Title: Staphylococcus aureus qoxB (Probable quinol oxidase subunit 1)

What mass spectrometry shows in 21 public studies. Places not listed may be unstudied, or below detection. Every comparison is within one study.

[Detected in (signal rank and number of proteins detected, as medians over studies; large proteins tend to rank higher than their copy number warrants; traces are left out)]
cultured cells: rank 210 of 1300 (20 studies, middle half 150 to 280)

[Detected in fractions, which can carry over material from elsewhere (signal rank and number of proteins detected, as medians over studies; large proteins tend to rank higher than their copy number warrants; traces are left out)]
cultured cells, culture medium: rank 330 of 1400 (1 study)

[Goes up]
cells of Staphylococcus aureus USA300 LAC grown in TSB; 16 h vs 3 h of growth: 1.8× (n=4)
Staphylococcus aureus JE2 (MRSA) cultures grown on agar; growth in milk vs growth on bovine serum: 1.5× (n=5)
Staphylococcus aureus NCTC 8325 bacteria adhered to 3D-printed Ti-6Al-4V ELI surfaces for 8 h; TiO2 nanotube surface vs plain 3D-printed titanium surface: 2.2× (n=3)

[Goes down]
S. aureus Newman cultured in TSB; crizotinib (0.5x MIC, 1 h) vs untreated: 2× (n=3)
S. aureus Newman cultured in TSB; crizotinib (0.5x MIC, 2 h) vs untreated: 1.9× (n=3)
cultures of vancomycin-intermediate Staphylococcus aureus strain JKD6008 grown in Mueller-Hinton medium; vancomycin (8 µg/mL, 30 min) vs untreated: 1.8× (n=3)
Staphylococcus aureus NCTC 8325 cultures in stationary growth phase; 3.13 µM I16 vs DMSO, stationary phase: 1.6× (n=3)
Staphylococcus aureus USA300 LAC wild-type cells grown in TSB; 500 µM 2,2-dipyridyl (6 h) vs untreated: 3.4× (n=3)
secreted proteins from Staphylococcus aureus USA300 LAC cultures grown in TSB; 6 h vs 3 h of growth: quantified only in 3 h (n=4)
secreted proteins from Staphylococcus aureus USA300 LAC cultures grown in TSB; 16 h vs 3 h of growth: quantified only in 3 h (n=4)
Staphylococcus aureus USA300 JE2 cultures in BHI broth; cefazolin (16 µg/mL) vs untreated: 1.6× (n=3)